## Chlorocebus sabaeus RPS8 (40S ribosomal protein S8) [A0A0D9S7H2]

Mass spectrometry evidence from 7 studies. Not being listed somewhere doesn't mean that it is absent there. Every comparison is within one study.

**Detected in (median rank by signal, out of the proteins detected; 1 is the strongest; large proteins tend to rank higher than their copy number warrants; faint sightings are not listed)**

- COS-7 cells [no. 38 of 7900 (1 study)]
- Vero E6 cells (Chlorocebus sabaeus with Severe acute respiratory syndrome coronavirus 2) [no. 200 of 2900 (6 studies, 120 to 490)]
- Vero E6 cells [no. 370 of 5100 (2 studies, 230 to 520)]